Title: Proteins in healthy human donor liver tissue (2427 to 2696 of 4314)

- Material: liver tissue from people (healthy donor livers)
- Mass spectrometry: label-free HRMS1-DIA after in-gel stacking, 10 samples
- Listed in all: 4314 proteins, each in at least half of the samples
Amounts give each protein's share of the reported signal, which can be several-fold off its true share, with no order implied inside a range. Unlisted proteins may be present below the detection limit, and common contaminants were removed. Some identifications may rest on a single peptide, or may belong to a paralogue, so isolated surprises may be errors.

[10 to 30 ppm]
- ABHD3 [Q8WU67]
- ACAD10 [Q6JQN1]
- ACBD5 [Q5T8D3]
- ACOT12 [Q8WYK0]
- ACOT4 [Q8N9L9]
- ADPGK [Q9BRR6]
- ADRM1 [Q16186]
- AGMO [Q6ZNB7]
- AGO3 [Q9H9G7]
- AGRN [O00468]
- AIFM2 [Q9BRQ8]
- AIP [O00170]
- AKT1 [P31749]
- ALCAM [Q13740]
- ALG5 [Q9Y673]
- ALG6 [Q9Y672]
- ALOX5AP [P20292]
- AP1S1 [P61966]
- AP3M1 [Q9Y2T2]
- AP3S1 [Q92572]
- APOD [P05090]
- ARHGAP35 [Q9NRY4]
- ARHGEF1 [Q92888]
- ARMC10 [Q8N2F6]
- ARSA [P15289]
- ASCC3 [Q8N3C0]
- ASPN [Q9BXN1]
- ATP11C [Q8NB49]
- ATP5MF [P56134]
- ATP6V1C1 [P21283]
- ATP6V1D [Q9Y5K8]
- ATP6V1G1 [O75348]
- ATPAF1 [Q5TC12]
- AUP1 [Q9Y679]
- BCLAF1 [Q9NYF8]
- BID [P55957]
- BIN1 [O00499]
- BOK [Q9UMX3]
- BOLA2 [Q9H3K6]
- BOP1 [Q14137]
- C6 [P13671]
- C8G [P07360]
- CAMK1 [Q14012]
- CCAR1 [Q8IX12]
- CCDC51 [Q96ER9]
- CCDC93 [Q567U6]
- CCNY [Q8ND76]
- CCT6B [Q92526]
- CD44 [P16070]
- CD82 [P27701]
- CDH2 [P19022]
- CHORDC1 [Q9UHD1]
- CISD3 [P0C7P0]
- CLINT1 [Q14677]
- CLMN [Q96JQ2]
- CNOT3 [O75175]
- CNPY2 [Q9Y2B0]
- COBLL1 [Q53SF7]
- COLGALT1 [Q8NBJ5]
- COMMD4 [Q9H0A8]
- COPS8 [Q99627]
- COX15 [Q7KZN9]
- CRIP2 [P52943]
- CRYZL1 [O95825]
- CSNK2B [P67870]
- CTNNBL1 [Q8WYA6]
- CTSC [P53634]
- CYBRD1 [Q53TN4]
- CYP4F12 [Q9HCS2]
- CYP7B1 [O75881]
- DAP3 [P51398]
- DCAF11 [Q8TEB1]
- DGLUCY [Q7Z3D6]
- DHODH [Q02127]
- DHRS11 [Q6UWP2]
- DNAJC25 [Q9H1X3]
- DPT [Q07507]
- DPY19L1 [Q2PZI1]
- DTD1 [Q8TEA8]
- DTYMK [P23919]
- DYNLRB2/DYNLRB1 [Q8TF09]
- ECPAS [Q5VYK3]
- ECSIT [Q9BQ95]
- EFHD2 [Q96C19]
- EIF2A [Q9BY44]
- EIF2B2 [P49770]
- ELMO1 [Q92556]
- ELMO2 [Q96JJ3]
- ELP1 [O95163]
- ELP3 [Q9H9T3]
- EMC1 [Q8N766]
- EML3 [Q32P44]
- ENDOG [Q14249]
- EPB41 [P11171]
- EPM2A [O95278]
- ERBIN [Q96RT1]
- EXOC1 [Q9NV70]
- FABP3 [P05413]
- FABP5 [Q01469]
- FARS2 [O95363]
- FBXO9 [Q9UK97]
- FCN3 [O75636]
- FES [P07332]
- FMR1 [Q06787]
- FNTB [P49356]
- FTO [Q9C0B1]
- FXR1 [P51114]
- G6PD [P11413]
- GATD1 [Q8NB37]
- GBP4 [Q96PP9]
- GGACT [Q9BVM4]
- GGT3P/GGT1 [A6NGU5]
- GHDC [Q8N2G8]
- GIMAP4 [Q9NUV9]
- GNAO1 [P09471]
- GNB4 [Q9HAV0]
- GOLPH3 [Q9H4A6]
- GOLT1B [Q9Y3E0]
- GPC6 [Q9Y625]
- GPD2 [P43304]
- GUK1 [Q16774]
- GYS1 [P13807]
- HAT1 [O14929]
- HDDC3 [Q8N4P3]
- HECTD1 [Q9ULT8]
- HSPA2 [P54652]
- IFT27 [Q9BW83]
- IGKV1-5 [P01602]
- IGLL5 [B9A064]
- IMPA2 [O14732]
- INHBE [P58166]
- INPP5K [Q9BT40]
- KIAA2013 [Q8IYS2]
- KIF2A [O00139]
- KIF5A [Q12840]
- KLC1 [Q07866]
- KPNA6 [O60684]
- LARP1 [Q6PKG0]
- LDAH [Q9H6V9]
- LETMD1 [Q6P1Q0]
- LIMA1 [Q9UHB6]
- LMAN2L [Q9H0V9]
- LMF1 [Q96S06]
- LNPK [Q9C0E8]
- LRBA [P50851]
- LSM7 [Q9UK45]
- LUC7L2 [Q9Y383]
- MAP3K3 [Q99759]
- MKRN2 [Q9H000]
- MLXIPL [Q9NP71]
- MOCOS [Q96EN8]
- MRI1 [Q9BV20]
- MRPL15 [Q9P015]
- MRPL19 [P49406]
- MRPL21 [Q7Z2W9]
- MRPL37 [Q9BZE1]
- MRPL45 [Q9BRJ2]
- MRPL47 [Q9HD33]
- MRPS9 [P82933]
- MX1 [P20591]
- NAE1 [Q13564]
- NAPG [Q99747]
- NLE1 [Q9NVX2]
- NOP2 [P46087]
- NUCB2 [P80303]
- NUDT6 [P53370]
- NUP155 [O75694]
- NUP43 [Q8NFH3]
- NUP62 [P37198]
- OLFML3 [Q9NRN5]
- OPA3 [Q9H6K4]
- OXSM [Q9NWU1]
- OXSR1 [O95747]
- P3H1 [Q32P28]
- PAFAH2 [Q99487]
- PAIP1 [Q9H074]
- PALS2 [Q9NZW5]
- PARP14 [Q460N5]
- PCBP3 [P57721]
- PCTP [Q9UKL6]
- PDE2A [O00408]
- PHYKPL [Q8IUZ5]
- PIN1 [Q13526]
- PIN4 [Q9Y237]
- PKP2 [Q99959]
- PLEK [P08567]
- PLPP3 [O14495]
- PLXNB2 [O15031]
- PML [P29590]
- PNPLA6 [Q8IY17]
- PODN [Q7Z5L7]
- POLR2B [P30876]
- PPIL1 [Q9Y3C6]
- PPIL3 [Q9H2H8]
- PPM1B [O75688]
- PPP2R5E [Q16537]
- PRKCA [P17252]
- PRKG1 [Q13976]
- PRPF4 [O43172]
- PSPH [P78330]
- PTDSS1 [P48651]
- PTRHD1 [Q6GMV3]
- PUS1 [Q9Y606]
- Q8N1Y9, Putative uncharacterized protein FLJ37218
- RAB3GAP1 [Q15042]
- RABL3 [Q5HYI8]
- RBM14 [Q96PK6]
- RBM3 [P98179]
- RHOT1 [Q8IXI2]
- ROCK2 [O75116]
- RPS28 [P62857]
- RRP9 [O43818]
- RTN4IP1 [Q8WWV3]
- RTRAF [Q9Y224]
- RUFY1 [Q96T51]
- S100A10 [P60903]
- SAE1 [Q9UBE0]
- SAP18 [O00422]
- SCD [O00767]
- SCRIB [Q14160]
- SCYL2 [Q6P3W7]
- SEPTIN8 [Q92599]
- SERPINA5 [P05154]
- SERPINF1 [P36955]
- SKP1 [P63208]
- SLC1A4 [P43007]
- SLC30A1 [Q9Y6M5]
- SLC35A4 [L0R6Q1]
- SLC35D1 [Q9NTN3]
- SLC44A1 [Q8WWI5]
- SMYD5 [Q6GMV2]
- SPG7 [Q9UQ90]
- SRD5A2 [P31213]
- SSRP1 [Q08945]
- STAT2 [P52630]
- STAU1 [O95793]
- STK3 [Q13188]
- STUB1 [Q9UNE7]
- STXBP2 [Q15833]
- TAOK3 [Q9H2K8]
- TARDBP [Q13148]
- TBRG4 [Q969Z0]
- TIMM21 [Q9BVV7]
- TM9SF1 [O15321]
- TMEM160 [Q9NX00]
- TMEM165 [Q9HC07]
- TMEM82 [A0PJX8]
- TMOD1 [P28289]
- TNC [P24821]
- TNKS1BP1 [Q9C0C2]
- TNS3 [Q68CZ2]
- TPR [P12270]
- TRA2B [P62995]
- TRNT1 [Q96Q11]
- U2SURP [O15042]
- UBA2 [Q9UBT2]
- UBA3 [Q8TBC4]
- UBA7 [P41226]
- UBXN1 [Q04323]
- UCHL5 [Q9Y5K5]
- USP10 [Q14694]
- USP47 [Q96K76]
- VPS52 [Q8N1B4]
- VTA1 [Q9NP79]
- WASHC5 [Q12768]
- WDFY1 [Q8IWB7]
- WDR77 [Q9BQA1]
- XRN2 [Q9H0D6]
- YIPF6 [Q96EC8]
- ZBTB8OS [Q8IWT0]